# Mus musculus Scg3 (Secretogranin-3)

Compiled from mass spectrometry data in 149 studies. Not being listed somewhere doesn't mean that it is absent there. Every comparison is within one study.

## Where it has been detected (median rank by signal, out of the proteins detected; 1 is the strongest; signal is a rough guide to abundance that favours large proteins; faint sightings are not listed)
  cerebrospinal fluid | no. 28 of 900 (8 studies, middle half 26 to 34)
  pancreatic islets | no. 67 of 4100 (8 studies, middle half 37 to 91)
  pancreatic beta cells | no. 240 of 2700 (2 studies, 17 to 470)
  MIN6 cells | no. 740 of 5600 (2 studies, 300 to 1200)
  amniotic fluid | no. 240 of 530 (1 study)
  pancreatic epithelial cells | no. 780 of 5400 (1 study)
  neuroblastoma tumor | no. 1000 of 8200 (2 studies, 780 to 1200)
  cultured hippocampal neurons | no. 940 of 4400 (1 study)
  cortico-hippocampal neurons | no. 880 of 3800 (1 study)
  pancreas | no. 920 of 3700 (2 studies, 26 to 1800)
  blood plasma | no. 570 of 1400 (3 studies, 75 to 950)
  brain interstitial fluid | no. 340 of 510 (1 study)
  thalamus | no. 1600 of 8800 (1 study)
  hypothalamus | no. 1700 of 5100 (6 studies, 21 to 4000)
  Neuro-2a cells | no. 2000 of 6900 (3 studies, 1100 to 2200)
  embryo head | no. 2100 of 7400 (1 study)
  cortex | no. 2000 of 6700 (1 study)
  ventral tegmental area | no. 1500 of 3200 (1 study)
  astrocytes | no. 2100 of 6200 (1 study)
  prefrontal cortex | no. 2100 of 5600 (4 studies, 1500 to 3300)
  hippocampal CA pyramidal cell layer | no. 1700 of 3800 (1 study)
  dentate gyrus granule cell layer | no. 1900 of 3700 (1 study)
  cortical neurons | no. 2400 of 6000 (5 studies, 280 to 3700)
  cerebral cortex | no. 2500 of 6500 (10 studies, middle half 2000 to 2900)
  full-grown oocytes | no. 2000 of 3800 (2 studies, 1800 to 2100)
  cerebellum | no. 2500 of 6300 (6 studies, 17 to 4600)
  forebrain | no. 2900 of 7600 (1 study)
  hippocampal neurons | no. 3000 of 8000 (1 study)
  retina | no. 2800 of 6800 (2 studies, 1600 to 4000)
  dorsal root ganglion | no. 3000 of 7900 (3 studies, 1100 to 3500)
  spinal cord | no. 2600 of 5400 (2 studies, 2000 to 3200)
  hippocampus | no. 2700 of 5700 (20 studies, middle half 2100 to 3200)
  brain | no. 2700 of 5800 (30 studies, middle half 2200 to 3300)
  striatum | no. 2900 of 6100 (6 studies, 2100 to 4100)
  mixed forebrain culture | no. 2100 of 3300 (1 study)
  circle of Willis | no. 2600 of 4000 (1 study)
  liver | no. 3800 of 7200 (2 studies, 2500 to 5100)
  cortical neurons (Mus musculus with West Nile virus) | no. 3100 of 4800 (1 study)
  sciatic nerve | no. 3700 of 5800 (2 studies, 2700 to 4600)
  intestine | no. 4200 of 7800 (2 studies, 3600 to 4900)
  microglia | no. 4400 of 7800 (2 studies, 4100 to 4700)
  nucleus accumbens | no. 3700 of 5400 (1 study)
  colon | no. 4600 of 8200 (2 studies, 4500 to 4700)
  large intestine | no. 4500 of 7300 (1 study)

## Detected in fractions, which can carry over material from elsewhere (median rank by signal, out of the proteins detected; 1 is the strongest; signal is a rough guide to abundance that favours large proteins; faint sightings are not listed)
  pancreatic islets, culture medium | no. 9 of 110 (1 study)
  pancreatic islets, crinosomes | no. 10 of 40 (1 study)
  pancreas, peptide fraction (molecular weight cut-off filtrate) | no. 42 of 510 (1 study)
  cerebrospinal fluid, depleted of abundant proteins | no. 28 of 220 (1 study)
  cortical cultures, culture medium | no. 110 of 2500 (1 study)
  brain, peptide fraction (molecular weight cut-off filtrate) | no. 63 of 630 (1 study)
  astrocytes, culture medium | no. 250 of 3400 (1 study)
  cortical cultures, culture medium (Mus musculus with Human alphaherpesvirus 1) | no. 540 of 2600 (1 study)
  cortical neuron neurites, neurites | no. 1300 of 4500 (1 study)
  cerebral cortex, synaptoneurosomes | no. 1900 of 8600 (1 study)

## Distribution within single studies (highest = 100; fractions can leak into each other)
  brain 100, liver 23, kidney 21
  dorsal root ganglion 100, sciatic nerve 30, dorsal spinal cord 21

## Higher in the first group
  corpus callosum of mice; lysolecithin lesion at 7 dpi vs no injection: 1.7x (n=4)
  neocortex lysate of CD-1 mice; E15.5 vs E14: 5.5x (n=3)
  oocytes isolated from mouse ovaries; postnatal day 10 vs day 5: 2.3x (n=6)
  oocytes isolated from mouse ovaries; postnatal day 15 vs day 10: 2x (n=6)
  YFP-high sorted Purkinje neurons of mice; Mfn2 knockout vs control, at 8 weeks: 2.4x (n=3)

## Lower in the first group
  brain of C57BL/6J mice; 4 weeks vs 1 week of age: 1.7x (n=9)
  mouse oocytes and preimplantation embryos; late 1-cell embryo vs MII oocyte: quantified only in MII oocyte (n=3)
  SILAC heavy-labelled mouse MIN6 insulinoma cells; lean-mouse adipocyte EVs (SEC) vs vehicle: 2.1x (n=4)
  oocyte-like cells (mini-oocytes) induced in culture from mouse embryonic stem cells vs fully grown oocytes collected from ovaries of mice; 4F mini-oocytes (day 21) vs in vivo fully grown oocytes: quantified only in In vivo oocytes (n=3)
  oocyte-like cells (mini-oocytes) induced in culture from mouse embryonic stem cells vs fully grown oocytes collected from ovaries of mice; 8F mini-oocytes (day 21) vs in vivo fully grown oocytes: quantified only in In vivo oocytes (n=3)
  islets of Langerhans from young adult mice; beta-cell Atg7 knockout vs littermate control: 1.4x (n=3)

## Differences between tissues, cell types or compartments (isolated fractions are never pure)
  Mus musculus; isolated brain endothelial cells vs full brain tissue: 4x lower (n=4)
  Mus musculus; dorsal spinal cord vs dorsal root ganglia: 4.6x lower (n=6)
  Mus musculus; kidney vs brain: 4.8x lower (n=2)
  Mus musculus; liver vs brain: 4.4x lower (n=2)
  FACS-sorted embryonic (E15.5) pancreatic epithelial cells of Ngn3-Venus fusion reporter mice; endocrine-progenitor-enriched (Ngn3-Venus positive) vs non-EP cells: 17x higher (n=4)

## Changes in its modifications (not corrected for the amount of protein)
  S365 phosphorylation (P47867): hippocampus of adult male C57BL/6N mice; pilocarpine-induced status epilepticus vs mock treatment, both 4 h after, diazepam given to both: 1.4x lower (n=4)
  S40 phosphorylation (P47867): hippocampus of adult male C57BL/6N mice; pilocarpine-induced status epilepticus vs mock treatment, both 24 h after, diazepam given to both: 1.7x lower (n=4)
  T401 phosphorylation (P47867): hippocampus of adult male C57BL/6N mice; pilocarpine-induced status epilepticus vs mock treatment, both 4 h after, diazepam given to both: 1.3x lower (n=4)
  T401 phosphorylation (P47867): hippocampus of adult male C57BL/6N mice; pilocarpine-induced status epilepticus vs mock treatment, both 24 h after, diazepam given to both: 2.1x lower (n=4)